FI02923p (Smvt) in Drosophila melanogaster

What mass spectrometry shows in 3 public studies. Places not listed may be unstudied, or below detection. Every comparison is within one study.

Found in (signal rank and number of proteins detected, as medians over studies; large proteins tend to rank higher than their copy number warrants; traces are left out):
- larva	#2600 of 5100 (2 studies, 2300 to 3000)
- prepupa	#3100 of 6900 (1 study)

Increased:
- fat body of third instar Drosophila melanogaster larvae; POLγ exonuclease-deficient mtDNA mutator vs tamas wild-type control: 6.1-fold (n=4)
- whole third instar Drosophila melanogaster larvae; heterozygous dilp1 mutation vs mtDNA mutator alone: 2-fold (n=4)

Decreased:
- dissected guts of adult female Drosophila melanogaster; P. entomophila infection (16 h) vs uninfected: 1.9-fold (n=5)
- Drosophila melanogaster prepupae; Lsp2 knockdown vs control: 1.5-fold (n=6)